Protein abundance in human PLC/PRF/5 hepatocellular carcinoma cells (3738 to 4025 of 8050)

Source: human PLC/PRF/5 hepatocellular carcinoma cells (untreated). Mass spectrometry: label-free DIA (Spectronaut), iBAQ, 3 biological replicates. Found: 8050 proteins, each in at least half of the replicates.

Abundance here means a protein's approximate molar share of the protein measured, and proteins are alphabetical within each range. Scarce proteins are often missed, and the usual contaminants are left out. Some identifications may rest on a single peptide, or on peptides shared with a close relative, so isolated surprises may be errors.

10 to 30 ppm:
gene,protein_name
AAK1,AP2-associated protein kinase 1
ACSF2,"Medium-chain acyl-CoA ligase ACSF2, mitochondrial"
ACYP1,Acylphosphatase-1
ADGRL2,Adhesion G protein-coupled receptor L2
ANO6,Anoctamin-6
APOBEC3C,DNA dC->dU-editing enzyme APOBEC-3C
ARIH2,E3 ubiquitin-protein ligase ARIH2
ATPAF1,ATP synthase mitochondrial F1 complex assembly factor 1
AVL9,Late secretory pathway protein AVL9 homolog
BAD,Bcl2-associated agonist of cell death
BLOC1S4,Biogenesis of lysosome-related organelles complex 1 subunit 4
BORCS5,BLOC-1-related complex subunit 5
C15orf40,UPF0235 protein C15orf40
CAAP1,Caspase activity and apoptosis inhibitor 1
CCDC93,Coiled-coil domain-containing protein 93
CCNDBP1,Cyclin-D1-binding protein 1
CD151,CD151 antigen
CDC42BPB,Serine/threonine-protein kinase MRCK beta
CES2,Cocaine esterase
CLDN1,Claudin-1
CLYBL,"Citramalyl-CoA lyase, mitochondrial"
CNOT7,CCR4-NOT transcription complex subunit 7
COPS7B,COP9 signalosome complex subunit 7b
CXCL5,C-X-C motif chemokine 5
DCAF16,DDB1- and CUL4-associated factor 16
DCAF4L2,DDB1- and CUL4-associated factor 4-like protein 2
DCP1A,mRNA-decapping enzyme 1A
DENND1A,DENN domain-containing protein 1A
DIPK2A,Divergent protein kinase domain 2A
DLGAP5,Disks large-associated protein 5
DMAC1,Distal membrane-arm assembly complex protein 1
DNM1,Dynamin-1
DPYSL3,Dihydropyrimidinase-related protein 3
EFL1,Elongation factor-like GTPase 1
EHHADH,Peroxisomal bifunctional enzyme
ENDOD1,Endonuclease domain-containing 1 protein
EOGT,EGF domain-specific O-linked N-acetylglucosamine transferase
FBXL18,F-box/LRR-repeat protein 18
FNTB,Protein farnesyltransferase subunit beta
GATB,"Glutamyl-tRNA(Gln) amidotransferase subunit B, mitochondrial"
GCC2,GRIP and coiled-coil domain-containing protein 2
GDA,Guanine deaminase
GLMP,Glycosylated lysosomal membrane protein
GNPAT,Dihydroxyacetone phosphate acyltransferase
GPC6,Glypican-6
GRK2,Beta-adrenergic receptor kinase 1
HIF1AN,Hypoxia-inducible factor 1-alpha inhibitor
HMCES,Abasic site processing protein HMCES
INO80C,INO80 complex subunit C
ISCA1,"Iron-sulfur cluster assembly 1 homolog, mitochondrial"
ITCH,E3 ubiquitin-protein ligase Itchy homolog
ITSN2,Intersectin-2
KANSL3,KAT8 regulatory NSL complex subunit 3
KIF22,Kinesin-like protein KIF22
KRI1,Protein KRI1 homolog
LNPEP,Leucyl-cystinyl aminopeptidase
MFN2,Mitofusin-2
MSMO1,Methylsterol monooxygenase 1
MTCL2,Microtubule cross-linking factor 2
NAA35,"N-alpha-acetyltransferase 35, NatC auxiliary subunit"
NAA40,N-alpha-acetyltransferase 40
NDC80,Kinetochore protein NDC80 homolog
NEDD1,Protein NEDD1
NEMF,Ribosome quality control complex subunit NEMF
NT5E,5'-nucleotidase
NUCB1,Nucleobindin-1
OAS3,2'-5'-oligoadenylate synthase 3
OCLN,Occludin
PALS2,Protein PALS2
PDPR,"Pyruvate dehydrogenase phosphatase regulatory subunit, mitochondrial"
PDSS2,All trans-polyprenyl-diphosphate synthase PDSS2
PDXP,Chronophin
PIGBOS1,Protein PIGBOS1
PIK3C2A,Phosphatidylinositol 4-phosphate 3-kinase C2 domain-containing subunit alpha
PLA2G15,Lysosomal phospholipase A and acyltransferase
POLD3,DNA polymerase delta subunit 3
POLR2F,"DNA-directed RNA polymerases I, II, and III subunit RPABC2"
PPFIBP1,Liprin-beta-1
PPOX,Protoporphyrinogen oxidase
PPP1R18,Phostensin
PPP2R5E,Serine/threonine-protein phosphatase 2A 56 kDa regulatory subunit epsilon isoform
PTS,6-pyruvoyl tetrahydrobiopterin synthase
QRICH1,Transcriptional regulator QRICH1
RAB24,Ras-related protein Rab-24
RACGAP1,Rac GTPase-activating protein 1
REEP3,Receptor expression-enhancing protein 3
RFTN1,Raftlin
RNF113A,E3 ubiquitin-protein ligase RNF113A
RPL26L1,Ribosomal protein uL24-like
RRP36,Ribosomal RNA processing protein 36 homolog
RSRC2,Arginine/serine-rich coiled-coil protein 2
SAC3D1,SAC3 domain-containing protein 1
SCAMP1,Secretory carrier-associated membrane protein 1
SCO2,"Protein SCO2 homolog, mitochondrial"
SDC1,Syndecan-1
SIRT5,"NAD-dependent protein deacylase sirtuin-5, mitochondrial"
SLC5A6,Sodium-dependent multivitamin transporter
SMARCD2,SWI/SNF-related matrix-associated actin-dependent regulator of chromatin subfamily D member 2
SPATS2L,SPATS2-like protein
STX6,Syntaxin-6
TCEA2,Transcription elongation factor A protein 2
THAP11,THAP domain-containing protein 11
TMEM120A,Transmembrane protein 120A
TMEM41B,Transmembrane protein 41B
TNS3,Tensin-3
TRAM1,Translocating chain-associated membrane protein 1
TRAPPC5,Trafficking protein particle complex subunit 5
TRIP11,Thyroid receptor-interacting protein 11
TRIP12,E3 ubiquitin-protein ligase TRIP12
TRIP4,Activating signal cointegrator 1
TRMT2A,tRNA (uracil-5-)-methyltransferase homolog A
TRUB2,"Pseudouridylate synthase TRUB2, mitochondrial"
TSSC4,U5 small nuclear ribonucleoprotein TSSC4
UPF2,Regulator of nonsense transcripts 2
UQCC1,Ubiquinol-cytochrome c reductase complex assembly factor 1
URGCP,Up-regulator of cell proliferation
USP24,Ubiquitin carboxyl-terminal hydrolase 24
WDFY1,WD repeat and FYVE domain-containing protein 1
WDHD1,WD repeat and HMG-box DNA-binding protein 1
WRNIP1,ATPase WRNIP1
YTHDC2,3'-5' RNA helicase YTHDC2
ZNF598,E3 ubiquitin-protein ligase ZNF598

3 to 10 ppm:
gene,name
AAMDC,Mth938 domain-containing protein
ABCG2,Broad substrate specificity ATP-binding cassette transporter ABCG2
ADNP,Activity-dependent neuroprotector homeobox protein
AFG2B,ATPase family gene 2 protein homolog B
AGRN,Agrin
AKT2,RAC-beta serine/threonine-protein kinase
AMACR,Alpha-methylacyl-CoA racemase
AMFR,E3 ubiquitin-protein ligase AMFR
ANKHD1,Ankyrin repeat and KH domain-containing protein 1
ANXA13,Annexin A13
APH1A,Gamma-secretase subunit APH-1A
ARAF,Serine/threonine-protein kinase A-Raf
ARAP1,"Arf-GAP with Rho-GAP domain, ANK repeat and PH domain-containing protein 1"
ARG2,"Arginase-2, mitochondrial"
ARID3B,AT-rich interactive domain-containing protein 3B
ARK2N,Protein ARK2N
ARSB,Arylsulfatase B
BACC1,BPTF-associated chromatin complex component 1
BAG5,BAG family molecular chaperone regulator 5
BLOC1S2,Biogenesis of lysosome-related organelles complex 1 subunit 2
BPGM,Bisphosphoglycerate mutase
C10orf67,"Uncharacterized protein C10orf67, mitochondrial"
C1GALT1,Glycoprotein-N-acetylgalactosamine 3-beta-galactosyltransferase 1
CARMIL1,F-actin-uncapping protein LRRC16A
CASTOR2,Cytosolic arginine sensor for mTORC1 subunit 2
CEBPG,CCAAT/enhancer-binding protein gamma
CHAF1B,Chromatin assembly factor 1 subunit B
CHID1,Chitinase domain-containing protein 1
CHKA,Choline kinase alpha
COX15,Heme A synthase COX15
CTAG2,Cancer/testis antigen 2
CYP27A1,"Sterol 26-hydroxylase, mitochondrial"
DAPK3,Death-associated protein kinase 3
DCAKD,Dephospho-CoA kinase domain-containing protein
DESI1,Desumoylating isopeptidase 1
DHRS11,Dehydrogenase/reductase SDR family member 11
DHRS7B,Dehydrogenase/reductase SDR family member 7B
DHX57,Putative ATP-dependent RNA helicase DHX57
DNAAF10,Dynein axonemal assembly factor 10
DPAGT1,UDP-N-acetylglucosamine--dolichyl-phosphate N-acetylglucosaminephosphotransferase
DSN1,Kinetochore-associated protein DSN1 homolog
EI24,Etoposide-induced protein 2.4 homolog
EPB41,Protein 4.1
EPB41L3,Band 4.1-like protein 3
EPS15,Epidermal growth factor receptor substrate 15
FAM133B,Protein FAM133B
FDX1,"Adrenodoxin, mitochondrial"
FITM2,Acyl-coenzyme A diphosphatase FITM2
FRMD8,FERM domain-containing protein 8
FST,Follistatin
FTSJ1,tRNA (cytidine(32)/guanosine(34)-2'-O)-methyltransferase
FXYD2,Sodium/potassium-transporting ATPase subunit gamma
GATAD2A,Transcriptional repressor p66-alpha
GATAD2B,Transcriptional repressor p66-beta
GBP1,Guanylate-binding protein 1
GDPD1,Lysophospholipase D GDPD1
GDPGP1,GDP-D-glucose phosphorylase 1
GET1,Guided entry of tail-anchored proteins factor 1
GOLGA4,Golgin subfamily A member 4
HACL1,2-hydroxyacyl-CoA lyase 1
HDHD2,Haloacid dehalogenase-like hydrolase domain-containing protein 2
HMG20A,High mobility group protein 20A
HPCAL1,Hippocalcin-like protein 1
HSD17B8,(3R)-3-hydroxyacyl-CoA dehydrogenase
HYPK,Huntingtin-interacting protein K
INPPL1,"Phosphatidylinositol 3,4,5-trisphosphate 5-phosphatase 2"
IRAK1,Interleukin-1 receptor-associated kinase 1
IRAK4,Interleukin-1 receptor-associated kinase 4
ITPR3,"Inositol 1,4,5-trisphosphate-gated calcium channel ITPR3"
JUNB,Transcription factor JunB
KIF11,Kinesin-like protein KIF11
KIFC1,Kinesin-like protein KIFC1
LEMD3,Inner nuclear membrane protein Man1
LIMD1,LIM domain-containing protein 1
LRRC20,Leucine-rich repeat-containing protein 20
LRSAM1,E3 ubiquitin-protein ligase LRSAM1
LSG1,Large subunit GTPase 1 homolog
MAGOH,Protein mago nashi homolog
MAP7D1,MAP7 domain-containing protein 1
MAPKAPK2,MAP kinase-activated protein kinase 2
MBD2,Methyl-CpG-binding domain protein 2
MBD3,Methyl-CpG-binding domain protein 3
MED18,Mediator of RNA polymerase II transcription subunit 18
MFSD10,Major facilitator superfamily domain-containing protein 10
MGAT1,"Alpha-1,3-mannosyl-glycoprotein 2-beta-N-acetylglucosaminyltransferase"
MMAB,Corrinoid adenosyltransferase MMAB
MRGBP,MRG/MORF4L-binding protein
MRPL32,Large ribosomal subunit protein bL32m
MRPL42,Large ribosomal subunit protein mL42
MRS2,"Magnesium transporter MRS2 homolog, mitochondrial"
MTA3,Metastasis-associated protein MTA3
MTOR,Serine/threonine-protein kinase mTOR
NAT1,Arylamine N-acetyltransferase 1
NDUFAF1,"Complex I intermediate-associated protein 30, mitochondrial"
NFKB1,Nuclear factor NF-kappa-B p105 subunit
NIPA1,Magnesium transporter NIPA1
NUB1,NEDD8 ultimate buster 1
NUSAP1,Nucleolar and spindle-associated protein 1
OSCP1,Protein OSCP1
P4HA2,Prolyl 4-hydroxylase subunit alpha-2
PARVA,Alpha-parvin
PDK1,"[Pyruvate dehydrogenase (acetyl-transferring)] kinase isozyme 1, mitochondrial"
PHACTR4,Phosphatase and actin regulator 4
PHF14,PHD finger protein 14
PKN1,Serine/threonine-protein kinase N1
PKP2,Plakophilin-2
PLEKHA6,Pleckstrin homology domain-containing family A member 6
PPFIA1,Liprin-alpha-1
PRC1,Protein regulator of cytokinesis 1
PRCC,Proline-rich protein PRCC
PTTG1IP,Pituitary tumor-transforming gene 1 protein-interacting protein
PYCR3,Pyrroline-5-carboxylate reductase 3
RAB3IL1,Guanine nucleotide exchange factor for Rab-3A
RABGAP1,Rab GTPase-activating protein 1
RABGEF1,Rab5 GDP/GTP exchange factor
RAD23A,UV excision repair protein RAD23 homolog A
RAF1,RAF proto-oncogene serine/threonine-protein kinase
RAP2B,Ras-related protein Rap-2b
RARS2,"Probable arginine--tRNA ligase, mitochondrial"
RBM19,Probable RNA-binding protein 19
RBM27,RNA-binding protein 27
RBM5,RNA-binding protein 5
RBMS1,"RNA-binding motif, single-stranded-interacting protein 1"
RBMXL1,"RNA binding motif protein, X-linked-like-1"
RCL1,RNA 3'-terminal phosphate cyclase-like protein
REPS1,RalBP1-associated Eps domain-containing protein 1
RGS10,Regulator of G-protein signaling 10
RHOB,Rho-related GTP-binding protein RhoB
RLIG1,RNA ligase 1
RTF2,Replication termination factor 2
SCAF4,SR-related and CTD-associated factor 4
SDHAF3,"Succinate dehydrogenase assembly factor 3, mitochondrial"
SELENOH,Selenoprotein H
SH2D4A,SH2 domain-containing protein 4A
SLC33A1,Acetyl-coenzyme A transporter 1
SLC35E1,Solute carrier family 35 member E1
SLC38A2,Sodium-coupled neutral amino acid symporter 2
SLC4A1AP,Kanadaptin
SOWAHC,Ankyrin repeat domain-containing protein SOWAHC
SPNS1,Protein spinster homolog 1
SQLE,Squalene monooxygenase
ST3GAL4,"CMP-N-acetylneuraminate-beta-galactosamide-alpha-2,3-sialyltransferase 4"
STAM2,Signal transducing adapter molecule 2
STX16,Syntaxin-16
SUOX,"Sulfite oxidase, mitochondrial"
SYS1,Protein SYS1 homolog
TAP1,Antigen peptide transporter 1
TAP2,Antigen peptide transporter 2
TDRKH,Tudor and KH domain-containing protein
THOC5,THO complex subunit 5
THOC7,THO complex subunit 7
TIMM29,Mitochondrial import inner membrane translocase subunit Tim29
TM7SF2,Delta(14)-sterol reductase TM7SF2
TMEM123,Porimin
TOR1A,Torsin-1A
TOX4,TOX high mobility group box family member 4
TRNT1,"CCA tRNA nucleotidyltransferase 1, mitochondrial"
TUBGCP3,Gamma-tubulin complex component 3
UACA,Uveal autoantigen with coiled-coil domains and ankyrin repeats
UBIAD1,UbiA prenyltransferase domain-containing protein 1
UCKL1,Uridine-cytidine kinase-like 1
WASHC4,WASH complex subunit 4
WASHC5,WASH complex subunit 5
WDR11,WD repeat-containing protein 11
WDR6,tRNA (34-2'-O)-methyltransferase regulator WDR6
WDR91,WD repeat-containing protein 91